## RABGGTB Rab geranylgeranyltransferase subunit beta in Equus caballus [A0A9L0R3F1]

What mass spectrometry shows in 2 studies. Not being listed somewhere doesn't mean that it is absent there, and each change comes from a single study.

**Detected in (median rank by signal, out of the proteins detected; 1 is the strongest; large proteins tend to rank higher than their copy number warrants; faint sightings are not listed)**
right atrium [rank 1300 of 3000 (1 study)]
left atrium [rank 1300 of 2800 (2 studies, 1300 to 1400)]
left ventricle [rank 1400 of 2700 (1 study)]